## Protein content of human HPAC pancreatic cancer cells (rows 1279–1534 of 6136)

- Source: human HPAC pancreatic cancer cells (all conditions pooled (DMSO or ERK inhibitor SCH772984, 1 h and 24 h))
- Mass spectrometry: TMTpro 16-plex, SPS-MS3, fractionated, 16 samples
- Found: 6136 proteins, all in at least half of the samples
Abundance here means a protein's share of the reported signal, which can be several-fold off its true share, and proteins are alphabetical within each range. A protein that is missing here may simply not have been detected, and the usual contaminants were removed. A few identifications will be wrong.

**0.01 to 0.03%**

| gene | protein |
| --- | --- |
| AAK1 | AP2-associated protein kinase 1 |
| ABCF2 | ATP-binding cassette sub-family F member 2 |
| ACAD9 | Complex I assembly factor ACAD9, mitochondrial |
| ACOX1 | Peroxisomal acyl-coenzyme A oxidase 1 |
| ADAM10 | Disintegrin and metalloproteinase domain-containing protein 10 |
| ADNP | Activity-dependent neuroprotector homeobox protein |
| AFDN | Afadin |
| AGK | Acylglycerol kinase, mitochondrial |
| AGO2 | Protein argonaute-2 |
| AGRN | Agrin |
| AHCYL1 | S-adenosylhomocysteine hydrolase-like protein 1 |
| AKT2 | RAC-beta serine/threonine-protein kinase |
| ALDH3A1 | Aldehyde dehydrogenase, dimeric NADP-preferring |
| ALG5 | Dolichyl-phosphate beta-glucosyltransferase |
| ANP32E | Acidic leucine-rich nuclear phosphoprotein 32 family member E |
| AP1M2 | AP-1 complex subunit mu-2 |
| AP3M1 | AP-3 complex subunit mu-1 |
| ARFIP1 | Arfaptin-1 |
| ARL1 | ADP-ribosylation factor-like protein 1 |
| ARPC4 | Actin-related protein 2/3 complex subunit 4 |
| ATOX1 | Copper transport protein ATOX1 |
| ATP5MK | ATP synthase F(0) complex subunit k, mitochondrial |
| BAIAP2 | BAR/IMD domain-containing adapter protein 2 |
| BANF1 | Barrier-to-autointegration factor |
| BAZ1B | Tyrosine-protein kinase BAZ1B |
| BCKDHB | 2-oxoisovalerate dehydrogenase subunit beta, mitochondrial |
| BCR | Breakpoint cluster region protein |
| BIRC6 | Dual E2 ubiquitin-conjugating enzyme/E3 ubiquitin-protein ligase BIRC6 |
| BPNT2 | Golgi-resident adenosine 3',5'-bisphosphate 3'-phosphatase |
| BSG | Basigin |
| C1orf122 | Uncharacterized protein C1orf122 |
| CAPG | Macrophage-capping protein |
| CARHSP1 | Calcium-regulated heat-stable protein 1 |
| CASK | Peripheral plasma membrane protein CASK |
| CCDC47 | PAT complex subunit CCDC47 |
| CCDC6 | Coiled-coil domain-containing protein 6 |
| CCNB1 | G2/mitotic-specific cyclin-B1 |
| CDH1 | Cadherin-1 |
| CENPF | Centromere protein F |
| CHERP | Calcium homeostasis endoplasmic reticulum protein |
| CIRBP | Cold-inducible RNA-binding protein |
| CMBL | Carboxymethylenebutenolidase homolog |
| COPS2 | COP9 signalosome complex subunit 2 |
| COPS3 | COP9 signalosome complex subunit 3 |
| COX5A | Cytochrome c oxidase subunit 5A, mitochondrial |
| CPNE1 | Copine-1 |
| CPNE3 | Copine-3 |
| CPSF1 | Cleavage and polyadenylation specificity factor subunit 1 |
| CRKL | Crk-like protein |
| CSNK1A1/CSNK1A1L | Casein kinase I isoform alpha |
| CSTF3 | Cleavage stimulation factor subunit 3 |
| DAP3 | Small ribosomal subunit protein mS29 |
| DARS2 | Aspartate--tRNA ligase, mitochondrial |
| DAZAP1 | DAZ-associated protein 1 |
| DBN1 | Drebrin |
| DBT | Lipoamide acyltransferase component of branched-chain alpha-keto acid dehydrogenase complex, mitochondrial |
| DDX47 | Probable ATP-dependent RNA helicase DDX47 |
| DENND4C | DENN domain-containing protein 4C |
| DGKA | Diacylglycerol kinase alpha |
| DHCR24 | Delta(24)-sterol reductase |
| DHX30 | ATP-dependent RNA helicase DHX30 |
| DIS3L2 | DIS3-like exonuclease 2 |
| DOCK9 | Dedicator of cytokinesis protein 9 |
| DYNC1LI1 | Cytoplasmic dynein 1 light intermediate chain 1 |
| EEF1E1 | Eukaryotic translation elongation factor 1 epsilon-1 |
| ELAC2 | Zinc phosphodiesterase ELAC protein 2 |
| ELAVL1 | ELAV-like protein 1 |
| ELP1 | Elongator complex protein 1 |
| EMG1 | Ribosomal RNA small subunit methyltransferase NEP1 |
| ENOPH1 | Enolase-phosphatase E1 |
| ERP44 | Endoplasmic reticulum resident protein 44 |
| EXOC1 | Exocyst complex component 1 |
| EXOC4 | Exocyst complex component 4 |
| EXOC5 | Exocyst complex component 5 |
| EXOSC10 | Exosome complex component 10 |
| FAF2 | FAS-associated factor 2 |
| FAM83H | Protein FAM83H |
| FLOT2 | Flotillin-2 |
| FUBP3 | Far upstream element-binding protein 3 |
| GALE | UDP-glucose 4-epimerase |
| GALNT7 | N-acetylgalactosaminyltransferase 7 |
| GAR1 | H/ACA ribonucleoprotein complex subunit 1 |
| GBE1 | 1,4-alpha-glucan-branching enzyme |
| GCC2 | GRIP and coiled-coil domain-containing protein 2 |
| GET3 | ATPase GET3 |
| GLUL | Glutamine synthetase |
| GNL3 | Guanine nucleotide-binding protein-like 3 |
| GNPNAT1 | Glucosamine 6-phosphate N-acetyltransferase |
| GOLM1 | Golgi membrane protein 1 |
| GPS1 | COP9 signalosome complex subunit 1 |
| GPX1 | Glutathione peroxidase 1 |
| GPX4 | Phospholipid hydroperoxide glutathione peroxidase GPX4 |
| GRHPR | Glyoxylate reductase/hydroxypyruvate reductase |
| GRWD1 | Glutamate-rich WD repeat-containing protein 1 |
| GTF3C1 | General transcription factor 3C polypeptide 1 |
| GTPBP4 | GTP-binding protein 4 |
| H1-5 | Histone H1.5 |
| HEBP1 | Heme-binding protein 1 |
| HMGN1 | Non-histone chromosomal protein HMG-14 |
| HSPBP1 | Hsp70-binding protein 1 |
| IFI16 | Gamma-interferon-inducible protein 16 |
| ISOC1 | Isochorismatase domain-containing protein 1 |
| KDM1A | Lysine-specific histone demethylase 1A |
| KIF2C | Kinesin-like protein KIF2C |
| LMAN2 | Vesicular integral-membrane protein VIP36 |
| LPP | Lipoma-preferred partner |
| LSM2 | U6 snRNA-associated Sm-like protein LSm2 |
| LSS | Lanosterol synthase |
| LUC7L3 | Luc7-like protein 3 |
| LUZP1 | Leucine zipper protein 1 |
| LYAR | Cell growth-regulating nucleolar protein |
| LZTFL1 | Leucine zipper transcription factor-like protein 1 |
| MAGOHB | Protein mago nashi homolog 2 |
| MAP1LC3B/MAP1LC3B2 | Microtubule-associated protein 1 light chain 3 beta |
| MBNL1 | Muscleblind-like protein 1 |
| MCCC2 | Methylcrotonoyl-CoA carboxylase beta chain, mitochondrial |
| MCTS1 | Malignant T-cell-amplified sequence 1 |
| MDN1 | Midasin |
| METAP1 | Methionine aminopeptidase 1 |
| METAP2 | Methionine aminopeptidase 2 |
| MIA3 | Transport and Golgi organization protein 1 homolog |
| MMUT | Methylmalonyl-CoA mutase, mitochondrial |
| MRPS30 | Large ribosomal subunit protein mL65 |
| MRTO4 | mRNA turnover protein 4 homolog |
| MSI2 | RNA-binding protein Musashi homolog 2 |
| MYO18A | Unconventional myosin-XVIIIa |
| MYO1E | Unconventional myosin-Ie |
| NAPRT | Nicotinate phosphoribosyltransferase |
| NDUFS2 | NADH dehydrogenase [ubiquinone] iron-sulfur protein 2, mitochondrial |
| NEK7 | Serine/threonine-protein kinase Nek7 |
| NHLRC2 | NHL repeat-containing protein 2 |
| NIBAN1 | Protein Niban 1 |
| NIPBL | Nipped-B-like protein |
| NMI | N-myc-interactor |
| NOC2L | Nucleolar complex protein 2 homolog |
| NOL11 | Nucleolar protein 11 |
| NOL6 | Nucleolar protein 6 |
| NPLOC4 | Nuclear protein localization protein 4 homolog |
| NSDHL | Sterol-4-alpha-carboxylate 3-dehydrogenase, decarboxylating |
| NT5C3A | Cytosolic 5'-nucleotidase 3A |
| NUP107 | Nuclear pore complex protein Nup107 |
| NUP153 | Nuclear pore complex protein Nup153 |
| OSBPL3 | Oxysterol-binding protein-related protein 3 |
| OSBPL8 | Oxysterol-binding protein-related protein 8 |
| OSTC | Oligosaccharyltransferase complex subunit OSTC |
| PAF1 | RNA polymerase II-associated factor 1 homolog |
| PAFAH1B3 | Platelet-activating factor acetylhydrolase IB subunit alpha1 |
| PAIP1 | Polyadenylate-binding protein-interacting protein 1 |
| PANK4 | 4'-phosphopantetheine phosphatase |
| PCID2 | PCI domain-containing protein 2 |
| PDCD10 | Programmed cell death protein 10 |
| PDLIM7 | PDZ and LIM domain protein 7 |
| PDXDC1 | Pyridoxal-dependent decarboxylase domain-containing protein 1 |
| PEPD | Xaa-Pro dipeptidase |
| PFKFB2 | 6-phosphofructo-2-kinase/fructose-2,6-bisphosphatase 2 |
| PHIP | PH-interacting protein |
| PHLDA1 | Pleckstrin homology-like domain family A member 1 |
| PLEKHA6 | Pleckstrin homology domain-containing family A member 6 |
| PLRG1 | Pleiotropic regulator 1 |
| PODXL | Podocalyxin |
| POLR1A | DNA-directed RNA polymerase I subunit RPA1 |
| POLR2A | DNA-directed RNA polymerase II subunit RPB1 |
| POLR2B | DNA-directed RNA polymerase II subunit RPB2 |
| PPP1R10 | Serine/threonine-protein phosphatase 1 regulatory subunit 10 |
| PPP2CB | Serine/threonine-protein phosphatase 2A catalytic subunit beta isoform |
| PPP4R3A | Serine/threonine-protein phosphatase 4 regulatory subunit 3A |
| PRDX4 | Peroxiredoxin-4 |
| PRKAR1A | cAMP-dependent protein kinase type I-alpha regulatory subunit |
| PRKAR2A | cAMP-dependent protein kinase type II-alpha regulatory subunit |
| PRPF31 | U4/U6 small nuclear ribonucleoprotein Prp31 |
| PRPS2 | Ribose-phosphate pyrophosphokinase 2 |
| PRRC1 | Protein PRRC1 |
| PSMA2 | Proteasome subunit alpha type-2 |
| PSMD4 | 26S proteasome non-ATPase regulatory subunit 4 |
| PSMD8 | 26S proteasome non-ATPase regulatory subunit 8 |
| PTPN1 | Tyrosine-protein phosphatase non-receptor type 1 |
| PTPN23 | Tyrosine-protein phosphatase non-receptor type 23 |
| RBM17 | Splicing factor 45 |
| RBM25 | RNA-binding protein 25 |
| RBM47 | RNA-binding protein 47 |
| RECQL | ATP-dependent DNA helicase Q1 |
| REEP5 | Receptor expression-enhancing protein 5 |
| RFC5 | Replication factor C subunit 5 |
| RNF40 | E3 ubiquitin-protein ligase BRE1B |
| RPL21 | Large ribosomal subunit protein eL21 |
| RPL22 | Large ribosomal subunit protein eL22 |
| RPL36A | Large ribosomal subunit protein eL42 |
| RPS14 | Small ribosomal subunit protein uS11 |
| RPS15 | Small ribosomal subunit protein uS19 |
| RPS6KA3 | Ribosomal protein S6 kinase alpha-3 |
| RUFY1 | RUN and FYVE domain-containing protein 1 |
| S100A14 | Protein S100-A14 |
| S100A16 | Protein S100-A16 |
| S100P | Protein S100-P |
| SAR1A | Small COPII coat GTPase SAR1A |
| SART1 | U4/U6.U5 tri-snRNP-associated protein 1 |
| SCEL | Sciellin |
| SCRIB | Protein scribble homolog |
| SEC16A | Protein transport protein Sec16A |
| SEC63 | Translocation protein SEC63 homolog |
| SELENOF | Selenoprotein F |
| SETD3 | Actin-histidine N-methyltransferase |
| SFXN1 | Sideroflexin-1 |
| SKIC2 | Superkiller complex protein 2 |
| SLTM | SAFB-like transcription modulator |
| SNRPD1 | Small nuclear ribonucleoprotein Sm D1 |
| SPECC1L | Cytospin-A |
| SPINT1 | Kunitz-type protease inhibitor 1 |
| SPTLC2 | Serine palmitoyltransferase 2 |
| SRI | Sorcin |
| SRP19 | Signal recognition particle 19 kDa protein |
| SRSF2 | Serine/arginine-rich splicing factor 2 |
| ST14 | Suppressor of tumorigenicity 14 protein |
| SUCLG1 | Succinate--CoA ligase [ADP/GDP-forming] subunit alpha, mitochondrial |
| SUPT6H | Transcription elongation factor SPT6 |
| TAF15 | TATA-binding protein-associated factor 2N |
| TBC1D15 | TBC1 domain family member 15 |
| TBCD | Tubulin-specific chaperone D |
| TCEA1 | Transcription elongation factor A protein 1 |
| TFG | Protein TFG |
| TIMM44 | Mitochondrial import inner membrane translocase subunit TIM44 |
| TIPRL | TIP41-like protein |
| TK1 | Thymidine kinase, cytosolic |
| TMED10 | Transmembrane emp24 domain-containing protein 10 |
| TMEM43 | Transmembrane protein 43 |
| TMF1 | TATA element modulatory factor |
| TNPO3 | Transportin-3 |
| TPD52 | Tumor protein D52 |
| TRIP10 | Cdc42-interacting protein 4 |
| TTC1 | Tetratricopeptide repeat protein 1 |
| TXLNA | Alpha-taxilin |
| TXNDC12 | Thioredoxin domain-containing protein 12 |
| UACA | Uveal autoantigen with coiled-coil domains and ankyrin repeats |
| UBE3C | Ubiquitin-protein ligase E3C |
| UBQLN1 | Ubiquilin-1 |
| UBQLN4 | Ubiquilin-4 |
| UBR5 | E3 ubiquitin-protein ligase UBR5 |
| UCHL5 | Ubiquitin carboxyl-terminal hydrolase isozyme L5 |
| UFL1 | E3 UFM1-protein ligase 1 |
| UMPS | Uridine 5'-monophosphate synthase |
| UNC45A | Protein unc-45 homolog A |
| UTP20 | Small subunit processome component 20 homolog |
| UTP4 | U3 small nucleolar RNA-associated protein 4 homolog |
| UTP6 | U3 small nucleolar RNA-associated protein 6 homolog |
| VCAN | Versican core protein |
| VCPIP1 | Deubiquitinating protein VCPIP1 |
| VPS26A | Vacuolar protein sorting-associated protein 26A |
| VPS33B | Vacuolar protein sorting-associated protein 33B |
| WAPL | Wings apart-like protein homolog |
| WDR36 | WD repeat-containing protein 36 |
| WDR43 | WD repeat-containing protein 43 |
| WNK1 | Serine/threonine-protein kinase WNK1 |
| XPOT | Exportin-T |
| ZC3H15 | Zinc finger CCCH domain-containing protein 15 |
| ZNF326 | DBIRD complex subunit ZNF326 |
| ZNF638 | Zinc finger protein 638 |